Arabidopsis thaliana At5g53070 Large ribosomal subunit protein bL9c

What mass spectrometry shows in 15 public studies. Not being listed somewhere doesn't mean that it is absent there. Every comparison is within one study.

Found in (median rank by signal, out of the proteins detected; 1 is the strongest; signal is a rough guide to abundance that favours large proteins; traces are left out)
root [#2000 of 7100 (4 studies, 1100 to 3300)]
cell suspension culture [#1800 of 4800 (1 study)]
cultured cells [#2100 of 4700 (2 studies, 1600 to 2700)]
seedling [#2700 of 5400 (5 studies, 2000 to 4300)]

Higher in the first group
ciaf1-1 mutant vs wild type Col-0 — leaves of mature rosette of Arabidopsis thaliana — 1.4x (n=2)
carbon starvation vs control with carbon, in atg7 knockout — Arabidopsis thaliana plants — 2.1x (n=4)

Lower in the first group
150 mM NaCl for 2 days vs untreated, in Col-0 — seedlings of Arabidopsis thaliana Col-0 — 2.7x (n=3)

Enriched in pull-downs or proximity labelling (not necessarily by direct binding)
IMTACT affinity-purified vs crude mitochondrial fraction, flower buds — mitochondria from flower buds of Arabidopsis thaliana expressing the IMTACT construct — quantified only in IMTACT bud (n=4)
mtIF3-HA pull-down vs wild-type control pull-down — anti-HA pull-downs from mitochondria purified from Arabidopsis thaliana — 13x (n=2)